# gyrB DNA gyrase subunit B, Bacillus subtilis

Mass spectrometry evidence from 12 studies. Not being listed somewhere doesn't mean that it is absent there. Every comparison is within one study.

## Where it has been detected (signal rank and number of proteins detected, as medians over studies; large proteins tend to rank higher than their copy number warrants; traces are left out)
  spores: no. 300 of 1500 (2 studies, 240 to 360)
  cultured cells: no. 380 of 1700 (8 studies, middle half 320 to 440)
  pellicle biofilm: no. 560 of 2500 (1 study)
  spores and germinating cells: no. 540 of 1500 (1 study)

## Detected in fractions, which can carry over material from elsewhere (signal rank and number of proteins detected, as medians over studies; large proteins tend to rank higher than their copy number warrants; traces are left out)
  cultured cells, soluble fraction: no. 280 of 1700 (1 study)